Proteins near TurboID-UPF1 compared with TurboID alone in SMG7-knockout human Flp-In T-REx 293 cells

SMG7 works with SMG5 to trigger deadenylation of NMD targets after UPF1 is phosphorylated. Here, FLAG-TurboID-UPF1 or FLAG-TurboID alone was induced with cumate in a CRISPR SMG7-knockout clone of HEK293-derived Flp-In T-REx cells treated with control siRNA. A short biotin pulse labelled nearby proteins, which were then captured on streptavidin.

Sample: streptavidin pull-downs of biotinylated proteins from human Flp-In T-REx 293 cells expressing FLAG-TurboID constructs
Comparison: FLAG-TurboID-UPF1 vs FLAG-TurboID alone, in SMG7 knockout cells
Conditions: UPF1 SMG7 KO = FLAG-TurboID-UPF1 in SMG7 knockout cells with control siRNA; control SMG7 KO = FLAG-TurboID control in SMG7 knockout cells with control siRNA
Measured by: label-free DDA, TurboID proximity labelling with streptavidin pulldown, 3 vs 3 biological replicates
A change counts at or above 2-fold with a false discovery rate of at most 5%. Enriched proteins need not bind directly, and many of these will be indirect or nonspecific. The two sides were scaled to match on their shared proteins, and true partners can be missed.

Of 894 proteins tested, 108 were enriched.

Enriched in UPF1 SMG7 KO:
Regulator of nonsense transcripts 1 (UPF1) [Q92900]: 51×, q=0.0002; Trinucleotide repeat-containing gene 6B protein (TNRC6B) [Q9UPQ9]: 22×, q=0.0002; Nonsense-mediated mRNA decay factor SMG9 (SMG9) [Q9H0W8]: 12×, q=0.0008; Double-stranded RNA-binding protein Staufen homolog 1 (STAU1) [O95793]: 12×, q=0.0002; Protein PRRC2A (PRRC2A) [P48634]: 8.1×, q=0.0002; Eukaryotic translation initiation factor 4 gamma 3 (EIF4G3) [O43432]: 7.4×, q=0.0004; Zinc finger CCHC domain-containing protein 3 (ZCCHC3) [Q9NUD5]: 4.8×, q=0.0006; GRB10-interacting GYF protein 2 (GIGYF2) [Q6Y7W6]: 4×, q=0.02; Ras GTPase-activating protein-binding protein 1 (G3BP1) [Q13283]: 3.7×, q=0.003; Ataxin-2 (ATXN2) [Q99700]: 3.7×, q=0.02; FMR1-interacting protein NUFIP2 (NUFIP2) [Q7Z417]: 3.4×, q=0.0004; Protein argonaute-2 (AGO2) [Q9UKV8]: 3.2×, q=0.006; Trinucleotide repeat-containing gene 6A protein (TNRC6A) [Q8NDV7]: 2.9×, q=0.002; Ataxin-2-like protein (ATXN2L) [Q8WWM7]: 2.8×, q=0.0007; Ubiquitin-associated protein 2-like (UBAP2L) [Q14157]: 2.7×, q=0.003; Ubiquitin-associated protein 2 (UBAP2) [Q5T6F2]: 2.6×, q=0.004; La-related protein 4B (LARP4B) [Q92615]: 2.6×, q=0.004; Protein PRRC2C (PRRC2C) [Q9Y520]: 2.5×, q=0.004; Polyadenylate-binding protein 4 (PABPC4) [Q13310]: 2.4×, q=0.005; Leucine zipper protein 1 (LUZP1) [Q86V48]: 2.4×, q=0.005; Polyadenylate-binding protein 1 (PABPC1/PABPC3) [P11940]: 2.4×, q=0.0007; La-related protein 1 (LARP1) [Q6PKG0]: 2.3×, q=0.007.
A-kinase anchor protein 8 (AKAP8) [O43823]: 2.2×, q=0.04; Probable ATP-dependent RNA helicase DDX6 (DDX6) [P26196]: 2.1×, q=0.01; Eukaryotic translation initiation factor 4B (EIF4B) [P23588]: 2.1×, q=0.006; Pumilio homolog 1 (PUM1) [Q14671]: 2×, q=0.04.

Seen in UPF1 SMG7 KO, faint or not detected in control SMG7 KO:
Constitutive coactivator of PPAR-gamma-like protein 1 (FAM120A) [Q9NZB2]: 3/3 replicates; Regulator of nonsense transcripts 2 (UPF2) [Q9HAU5]: 3/3 replicates; Double-stranded RNA-binding protein Staufen homolog 2 (STAU2) [Q9NUL3]: 3/3 replicates; Regulator of nonsense transcripts 3B (UPF3B) [Q9BZI7]: 3/3 replicates; YTH domain-containing family protein 2 (YTHDF2) [Q9Y5A9]: 3/3 replicates; Protein LSM12 (LSM12) [Q3MHD2]: 3/3 replicates; Protein LSM14 homolog A (LSM14A) [Q8ND56]: 3/3 replicates; Large ribosomal subunit protein eL32 (RPL32) [P62910]: 3/3 replicates.
Lys-63-specific deubiquitinase BRCC36 (BRCC3) [P46736]: 3/3 replicates; Protein argonaute-1 (AGO1) [Q9UL18]: 3/3 replicates; Nonsense-mediated mRNA decay factor SMG8 (SMG8) [Q8ND04]: 3/3 replicates; Nesprin-2 (SYNE2) [Q8WXH0]: 3/3 replicates; Clathrin light chain A (CLTA) [P09496]: 3/3 replicates; SUZ RNA-binding domain-containing (SZRD1) [Q7Z422]: 3/3 replicates; RNA-binding protein FUS (FUS) [P35637]: 3/3 replicates; Translation initiation factor eIF2B subunit alpha (EIF2B1) [Q14232]: 3/3 replicates.
3'-5' RNA helicase YTHDC2 (YTHDC2) [Q9H6S0]: 3/3 replicates; Protein-L-isoaspartate(D-aspartate) O-methyltransferase (PCMT1) [P22061]: 3/3 replicates; Proteasome inhibitor PI31 subunit (PSMF1) [Q92530]: 3/3 replicates; PDZ and LIM domain protein 5 (PDLIM5) [Q96HC4]: 3/3 replicates; DnaJ homolog subfamily A member 2 (DNAJA2) [O60884]: 3/3 replicates; Condensin complex subunit 2 (NCAPH) [Q15003]: 3/3 replicates; 5'-AMP-activated protein kinase subunit gamma-1 (PRKAG1) [P54619]: 3/3 replicates; Bridge-like lipid transfer protein family member 3A (BLTP3A) [Q6BDS2]: 3/3 replicates.
ADP-ribosylation factor-binding protein GGA1 (GGA1) [Q9UJY5]: 3/3 replicates; Centrosomal protein of 85 kDa (CEP85) [Q6P2H3]: 3/3 replicates; Septin-11 (SEPTIN11/SEPTIN6) [Q9NVA2]: 3/3 replicates; Cytoplasmic dynein 1 light intermediate chain 1 (DYNC1LI1) [Q9Y6G9]: 3/3 replicates; Serine/threonine-protein phosphatase PP1-alpha catalytic subunit (PPP1CA) [P62136]: 3/3 replicates; Actin nucleation-promoting factor WASL (WASL) [O00401]: 3/3 replicates; CCR4-NOT transcription complex subunit 9 (CNOT9) [Q92600]: 3/3 replicates; Ubiquitin carboxyl-terminal hydrolase CYLD (CYLD) [Q9NQC7]: 3/3 replicates.
Unconventional myosin-Ic (MYO1C) [O00159]: 3/3 replicates; SLAIN motif-containing protein 2 (SLAIN2) [Q9P270]: 3/3 replicates; Ubiquitin carboxyl-terminal hydrolase 10 (USP10) [Q14694]: 3/3 replicates; Nuclear pore complex protein Nup98-Nup96 (NUP98) [P52948]: 3/3 replicates; Activating signal cointegrator 1 (TRIP4) [Q15650]: 3/3 replicates; Protein TFG (TFG) [Q92734]: 3/3 replicates; Large ribosomal subunit protein mL44 (MRPL44) [Q9H9J2]: 3/3 replicates; Actin-related protein 2/3 complex subunit 1A (ARPC1A) [Q92747]: 3/3 replicates.
Serine/threonine-protein kinase N1 (PKN1) [Q16512]: 3/3 replicates; LIM domain and actin-binding protein 1 (LIMA1) [Q9UHB6]: 3/3 replicates; DNA topoisomerase 3-beta-1 (TOP3B) [O95985]: 3/3 replicates; Cystathionine beta-synthase (CBS) [P35520]: 3/3 replicates; Kinesin-like protein KIF3B (KIF3B) [O15066]: 3/3 replicates; Lipoma-preferred partner (LPP) [Q93052]: 3/3 replicates; Capping protein, Arp2/3 and myosin-I linker protein 2 (CARMIL2) [Q6F5E8]: 3/3 replicates; Inosine triphosphate pyrophosphatase (ITPA) [Q9BY32]: 3/3 replicates.
Inositol 1,4,5-trisphosphate-gated calcium channel ITPR3 (ITPR3) [Q14573]: 3/3 replicates; AP-3 complex subunit mu-1 (AP3M1/AP3M2) [Q9Y2T2]: 3/3 replicates; Protein phosphatase 1 regulatory subunit 12A (PPP1R12A) [O14974]: 3/3 replicates; Ribosomal protein S6 kinase alpha-3 (RPS6KA3) [P51812]: 3/3 replicates; Polyadenylate-binding protein-interacting protein 1 (PAIP1) [Q9H074]: 3/3 replicates; Fragile X messenger ribonucleoprotein 1 (FMR1) [Q06787]: 3/3 replicates; Casein kinase II subunit beta (CSNK2B) [P67870]: 3/3 replicates; Protein FAM98A (FAM98A) [Q8NCA5]: 3/3 replicates.
Activating signal cointegrator 1 complex subunit 2 (ASCC2) [Q9H1I8]: 3/3 replicates; Zyxin (ZYX) [Q15942]: 3/3 replicates; Telomerase-binding protein EST1A (SMG6) [Q86US8]: 3/3 replicates; Band 4.1-like protein 3 (EPB41L3) [Q9Y2J2]: 3/3 replicates; Lipid droplet-regulating VLDL assembly factor AUP1 (AUP1) [Q9Y679]: 3/3 replicates; Jupiter microtubule associated homolog 1 (JPT1) [Q9UK76]: 3/3 replicates; Protein CASC3 (CASC3) [O15234]: 3/3 replicates; Small ribosomal subunit protein uS15 (RPS13) [P62277]: 3/3 replicates.
Probable ATP-dependent RNA helicase DDX20 (DDX20) [Q9UHI6]: 3/3 replicates; Dimethyladenosine transferase (DIMT1) [Q9UNQ2]: 3/3 replicates; Fermitin family homolog 2 (FERMT2) [Q96AC1]: 3/3 replicates; AP-1 complex subunit gamma-1 (AP1G1) [O43747]: 3/3 replicates; CUGBP Elav-like family member 1 (CELF1) [Q92879]: 3/3 replicates; Transcription factor A, mitochondrial (TFAM) [Q00059]: 3/3 replicates; Protein AAR2 homolog (AAR2) [Q9Y312]: 3/3 replicates; Coiled-coil domain-containing protein 102A (CCDC102A) [Q96A19]: 3/3 replicates.
Erbin (ERBIN) [Q96RT1]: 3/3 replicates; Nck-associated protein 1 (NCKAP1) [Q9Y2A7]: 3/3 replicates; Golgi-associated PDZ and coiled-coil motif-containing protein (GOPC) [Q9HD26]: 3/3 replicates; Probable helicase with zinc finger domain (HELZ) [P42694]: 3/3 replicates; Signal peptidase complex catalytic subunit SEC11A (SEC11A) [P67812]: 3/3 replicates; TP53-binding protein 1 (TP53BP1) [Q12888]: 3/3 replicates; Coiled-coil domain-containing protein 6 (CCDC6) [Q16204]: 3/3 replicates; Cullin-2 (CUL2) [Q13617]: 3/3 replicates.
Transforming acidic coiled-coil-containing protein 3 (TACC3) [Q9Y6A5]: 3/3 replicates; Pericentrin (PCNT) [O95613]: 3/3 replicates.

Without SMG7, the UPF1 neighbourhood includes the SMG1 kinase complex subunits SMG8 and SMG9, together with UPF2, UPF3B and both Staufen proteins. This suggests UPF1 complexes build up at an early, phosphorylation-associated stage. Many P-body and stress-granule proteins (DDX6, LSM14A, G3BP1, ATXN2, PABPC1) are also enriched; the knockout is a single clone.